# Ccng1 – Cyclin-G1, Mus musculus

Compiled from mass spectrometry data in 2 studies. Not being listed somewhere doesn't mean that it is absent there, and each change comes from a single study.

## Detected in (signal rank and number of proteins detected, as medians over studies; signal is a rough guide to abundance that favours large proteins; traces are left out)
lens fiber cells [#1400 of 2400 (1 study)]

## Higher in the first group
FOXK1 overexpression vs empty vector, both activated with CD3/CD28 for 48 h — primary CD4+ T cells from mice transduced with a Foxk1 vector vs primary CD4+ T cells from mice transduced with an empty vector — 1.5× (n=4)
CD3/CD28 activation for 24 h vs non-stimulated, empty vector — primary CD4+ T cells from mice transduced with an empty vector — quantified only in Control 24 h (n=4)
CD3/CD28 activation for 48 h vs non-stimulated, empty vector — primary CD4+ T cells from mice transduced with an empty vector — quantified only in Control 48 h (n=4)